## Secreted protein (SCO3146) in Streptomyces coelicolor

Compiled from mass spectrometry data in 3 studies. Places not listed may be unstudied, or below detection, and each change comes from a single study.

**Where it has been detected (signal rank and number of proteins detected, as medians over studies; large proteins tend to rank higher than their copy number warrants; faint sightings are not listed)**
- cultured cells  #560 of 1900 (3 studies, 540 to 1100)

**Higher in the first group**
- M1152 vs M145 at 33 h after inoculation, in mycelium of Streptomyces coelicolor M1152 from batch fermentations vs mycelium of Streptomyces coelicolor M145 from batch fermentations: 4.6-fold (n=3)

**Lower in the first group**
- strain 2H1I vs wild type, in Streptomyces coelicolor colonies grown on SFM agar: 2-fold (n=3)
- strain 8H1B vs wild type, in Streptomyces coelicolor colonies grown on SFM agar: 2.3-fold (n=3)
- strain 9H1A vs wild type, in Streptomyces coelicolor colonies grown on SFM agar: 2.6-fold (n=3)
- strain 9H1B vs wild type, in Streptomyces coelicolor colonies grown on SFM agar: 2.3-fold (n=3)